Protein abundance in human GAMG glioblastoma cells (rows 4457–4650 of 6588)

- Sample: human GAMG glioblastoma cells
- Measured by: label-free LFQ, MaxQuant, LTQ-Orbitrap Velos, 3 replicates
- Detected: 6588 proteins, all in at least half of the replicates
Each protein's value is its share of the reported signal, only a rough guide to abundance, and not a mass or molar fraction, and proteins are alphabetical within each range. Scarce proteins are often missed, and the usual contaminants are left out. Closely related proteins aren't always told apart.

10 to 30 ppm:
- ABCA2 – ATP-binding cassette sub-family A member 2
- AGFG2 – Arf-GAP domain and FG repeat-containing protein 2
- AGPAT1 – 1-acyl-sn-glycerol-3-phosphate acyltransferase alpha
- AGRN – Agrin
- AGTRAP – Type-1 angiotensin II receptor-associated protein
- ALG11 – GDP-Man:Man(3)GlcNAc(2)-PP-Dol alpha-1,2-mannosyltransferase
- ANAPC2 – Anaphase-promoting complex subunit 2
- APBB1 – Amyloid beta precursor protein binding family B member 1
- ARFGAP3 – ADP-ribosylation factor GTPase-activating protein 3
- ARL6 – ADP-ribosylation factor-like protein 6
- ARMC8 – Armadillo repeat-containing protein 8
- ASPHD2 – Aspartate beta-hydroxylase domain-containing protein 2
- ATP1A3 – Sodium/potassium-transporting ATPase subunit alpha-3
- B4GALT1 – Beta-1,4-galactosyltransferase 1
- BCAR3 – Breast cancer anti-estrogen resistance protein 3
- BCR – Breakpoint cluster region protein
- BLTP3A – Bridge-like lipid transfer protein family member 3A
- BUB1B – Mitotic checkpoint serine/threonine-protein kinase BUB1 beta
- CAMSAP1 – Calmodulin-regulated spectrin-associated protein 1
- CDK16 – Cyclin-dependent kinase 16
- CDKAL1 – Threonylcarbamoyladenosine tRNA methylthiotransferase
- CENPV – Centromere protein V
- CEP55 – Centrosomal protein of 55 kDa
- CGN – Cingulin
- CHCHD4 – Mitochondrial intermembrane space import and assembly protein 40
- CHEK2 – Serine/threonine-protein kinase Chk2
- CHMP4A – Charged multivesicular body protein 4a
- CLNS1A – Methylosome subunit pICln
- CNOT10 – CCR4-NOT transcription complex subunit 10
- COPS7B – COP9 signalosome complex subunit 7b
- COQ8B – Atypical kinase COQ8B, mitochondrial
- CRBN – Protein cereblon
- CRELD1 – Protein disulfide isomerase CRELD1
- CROT – Peroxisomal carnitine O-octanoyltransferase
- CSNK1G3 – Casein kinase I isoform gamma-3
- DDHD1 – Phospholipase DDHD1
- DDX55 – ATP-dependent RNA helicase DDX55
- DHX35 – Probable ATP-dependent RNA helicase DHX35
- DHX40 – Probable ATP-dependent RNA helicase DHX40
- DNTTIP1 – Deoxynucleotidyltransferase terminal-interacting protein 1
- DPP8 – Dipeptidyl peptidase 8
- ELMO1 – Engulfment and cell motility protein 1
- ELP4 – Elongator complex protein 4
- EMC9 – ER membrane protein complex subunit 9
- EZH2 – Histone-lysine N-methyltransferase EZH2
- FAIM – Fas apoptotic inhibitory molecule 1
- FAM118B – Protein FAM118B
- FAM136A – Protein FAM136A
- FAM20B – Glycosaminoglycan xylosylkinase
- FILIP1L – Filamin A-interacting protein 1-like
- FLCN – Folliculin
- FN3KRP – Ketosamine-3-kinase
- FNBP4 – Formin-binding protein 4
- FPGT – Fucose-1-phosphate guanylyltransferase
- GLE1 – mRNA export factor GLE1
- GPAT3 – Glycerol-3-phosphate acyltransferase 3
- GRK5 – G protein-coupled receptor kinase 5
- GSK3A – Glycogen synthase kinase-3 alpha
- GUF1 – Translation factor GUF1, mitochondrial
- GULP1 – PTB domain-containing engulfment adapter protein 1
- HEG1 – Protein HEG homolog 1
- HMCES – Abasic site processing protein HMCES
- HPF1 – Histone PARylation factor 1
- HRAS – GTPase HRas
- IFT140 – Intraflagellar transport protein 140 homolog
- IRF5 – Interferon regulatory factor 5
- ISY1 – Pre-mRNA-splicing factor ISY1 homolog
- ITGA11 – Integrin alpha-11
- JMJD1C – Probable JmjC domain-containing histone demethylation protein 2C
- KAT8 – Histone acetyltransferase KAT8
- KDM4A – Lysine-specific demethylase 4A
- KEAP1 – Kelch-like ECH-associated protein 1
- KIF20B – Kinesin-like protein KIF20B
- KIN – DNA/RNA-binding protein KIN17
- KTI12 – Protein KTI12 homolog
- LCMT2 – tRNA wybutosine-synthesizing protein 4
- LEO1 – RNA polymerase-associated protein LEO1
- LGMN – Legumain
- LLGL2 – LLGL scribble cell polarity complex component 2
- LPGAT1 – Acyl-CoA:lysophosphatidylglycerol acyltransferase 1
- LRRC57 – Leucine-rich repeat-containing protein 57
- LRRC8E – Volume-regulated anion channel subunit LRRC8E
- LSM12 – Protein LSM12
- MANEA – Glycoprotein endo-alpha-1,2-mannosidase
- MAOB – Amine oxidase [flavin-containing] B
- MAP3K2 – Mitogen-activated protein kinase kinase kinase 2
- MAU2 – MAU2 chromatid cohesion factor homolog
- MCAT – Malonyl-CoA-acyl carrier protein transacylase, mitochondrial
- MED15 – Mediator of RNA polymerase II transcription subunit 15
- MED4 – Mediator of RNA polymerase II transcription subunit 4
- MEN1 – Menin
- MIEN1 – Migration and invasion enhancer 1
- MON1B – Vacuolar fusion protein MON1 homolog B
- MORC2 – ATPase MORC2
- MRPL16 – Large ribosomal subunit protein uL16m
- MRPL21 – Large ribosomal subunit protein bL21m
- MRPS26 – Small ribosomal subunit protein mS26
- MRPS28 – Small ribosomal subunit protein bS1m
- MSTO1 – Protein misato homolog 1
- MT-ND5 – NADH-ubiquinone oxidoreductase chain 5
- MTHFR – Methylenetetrahydrofolate reductase (NADPH)
- MTMR14 – Phosphatidylinositol-3,5-bisphosphate 3-phosphatase MTMR14
- MTX3 – Metaxin-3
- MYSM1 – Deubiquitinase MYSM1
- NCOR1 – Nuclear receptor corepressor 1
- NFIX – Nuclear factor 1 X-type
- NLRX1 – NLR family member X1
- NOL3 – Nucleolar protein 3
- NOL7 – U3 small nucleolar RNA-associated protein NOL7
- NOP10 – H/ACA ribonucleoprotein complex subunit 3
- NTPCR – Cancer-related nucleoside-triphosphatase
- OFD1 – Centriole and centriolar satellite protein OFD1
- OSGEP – tRNA N6-adenosine threonylcarbamoyltransferase
- OXR1 – Oxidation resistance protein 1
- PACSIN3 – Protein kinase C and casein kinase substrate in neurons protein 3
- PAXX – Protein PAXX
- PBK – Lymphokine-activated killer T-cell-originated protein kinase
- PEX11B – Peroxisomal membrane protein 11B
- PHF1 – PHD finger protein 1
- PHF10 – PHD finger protein 10
- PHKA1 – Phosphorylase b kinase regulatory subunit alpha, skeletal muscle isoform
- PHKA2 – Phosphorylase b kinase regulatory subunit alpha, liver isoform
- PIAS4 – E3 SUMO-protein ligase PIAS4
- PIGO – GPI ethanolamine phosphate transferase 3, catalytic subunit
- PIKFYVE – 1-phosphatidylinositol 3-phosphate 5-kinase
- PKD2 – Polycystin-2
- POMK – Protein O-mannose kinase
- PPAT – Amidophosphoribosyltransferase
- PPHLN1 – Periphilin-1
- PRDM2 – PR domain zinc finger protein 2
- PRRC2B – Protein PRRC2B
- PTDSS2 – Phosphatidylserine synthase 2
- PTGR3 – Prostaglandin reductase 3
- PTPRS – Receptor-type tyrosine-protein phosphatase S
- QRSL1 – Glutamyl-tRNA(Gln) amidotransferase subunit A, mitochondrial
- QTRT2 – Queuine tRNA-ribosyltransferase accessory subunit 2
- RAB39B – Ras-related protein Rab-39B
- RAB5A – Ras-related protein Rab-5A
- RABGAP1L – Rab GTPase-activating protein 1-like
- RALGPS2 – Ras-specific guanine nucleotide-releasing factor RalGPS2
- RAP1GAP – Rap1 GTPase-activating protein 1
- RAPGEF1 – Rap guanine nucleotide exchange factor 1
- RBCK1 – RanBP-type and C3HC4-type zinc finger-containing protein 1
- RBM34 – RNA-binding protein 34
- RMND1 – Required for meiotic nuclear division protein 1 homolog
- RNF149 – E3 ubiquitin-protein ligase RNF149
- RPS6KA5 – Ribosomal protein S6 kinase alpha-5
- RTN3 – Reticulon-3
- RUFY2 – RUN and FYVE domain-containing protein 2
- RXRB – Retinoic acid receptor RXR-beta
- SETD2 – Histone-lysine N-methyltransferase SETD2
- SLC67A1 – Solute carrier family 67 member A1
- SMARCAL1 – SWI/SNF-related matrix-associated actin-dependent regulator of chromatin subfamily A-like protein 1
- SMC5 – Structural maintenance of chromosomes protein 5
- SMG5 – Nonsense-mediated mRNA decay factor SMG5
- SMYD5 – Protein-lysine N-trimethyltransferase SMYD5
- SNX24 – Sorting nexin-24
- SNX30 – Sorting nexin-30
- SPATS2 – Spermatogenesis-associated serine-rich protein 2
- SPC25 – Kinetochore protein Spc25
- SPG11 – Spatacsin
- SPIRE1 – Protein spire homolog 1
- SRCAP – Helicase SRCAP
- SRXN1 – Sulfiredoxin-1
- SUGP1 – SURP and G-patch domain-containing protein 1
- TACC2 – Transforming acidic coiled-coil-containing protein 2
- TADA3 – Transcriptional adapter 3
- TANC2 – Protein TANC2
- TIMMDC1 – Complex I assembly factor TIMMDC1, mitochondrial
- TLE3 – Transducin-like enhancer protein 3
- TMCO1 – Calcium load-activated calcium channel
- TMEM222 – Transmembrane protein 222
- TRIM24 – Transcription intermediary factor 1-alpha
- TRIM5 – Tripartite motif-containing protein 5
- TRMT5 – tRNA (guanine(37)-N(1))-methyltransferase
- TRUB1 – Pseudouridylate synthase TRUB1
- TYMP – Thymidine phosphorylase
- TYW5 – tRNA wybutosine-synthesizing protein 5
- UBAC2 – Ubiquitin-associated domain-containing protein 2
- UHRF2 – E3 ubiquitin-protein ligase UHRF2
- UNC13D – Protein unc-13 homolog D
- UPRT – Uracil phosphoribosyltransferase homolog
- UTP11 – Probable U3 small nucleolar RNA-associated protein 11
- VRK2 – Serine/threonine-protein kinase VRK2
- VWA8 – von Willebrand factor A domain-containing protein 8
- WDR33 – pre-mRNA 3' end processing protein WDR33
- WDR45 – WD repeat domain phosphoinositide-interacting protein 4
- WDR54 – WD repeat-containing protein 54
- WDR7 – WD repeat-containing protein 7
- WDSUB1 – WD repeat, SAM and U-box domain-containing protein 1
- XPO4 – Exportin-4
- YEATS2 – YEATS domain-containing protein 2
- ZCCHC17 – Zinc finger CCHC domain-containing protein 17
- ZNHIT6 – Box C/D snoRNA protein 1